## Equus caballus Methylcrotonyl-CoA carboxylase subunit 1 (MCCC1)

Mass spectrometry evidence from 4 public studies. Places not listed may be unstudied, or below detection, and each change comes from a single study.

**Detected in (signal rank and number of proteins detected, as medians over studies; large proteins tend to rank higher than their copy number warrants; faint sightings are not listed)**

left atrium	#380 of 3100 (3 studies, 370 to 730)
right atrium	#540 of 3900 (2 studies, 340 to 740)
left ventricle	#530 of 3600 (2 studies, 320 to 730)
right ventricle	#680 of 4600 (1 study)
superficial digital flexor tendon	#2500 of 4600 (1 study)